blo Bloated, isoform E in Drosophila melanogaster

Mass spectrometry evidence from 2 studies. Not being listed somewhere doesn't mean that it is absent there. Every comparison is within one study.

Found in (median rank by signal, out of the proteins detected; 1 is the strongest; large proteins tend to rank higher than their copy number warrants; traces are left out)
- larva [rank 1300 of 5000 (1 study)]
- prepupa [rank 1500 of 6900 (1 study)]

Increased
- POLγ exonuclease-deficient mtDNA mutator vs tamas wild-type control — whole third instar Drosophila melanogaster larvae — 1.9× (n=4)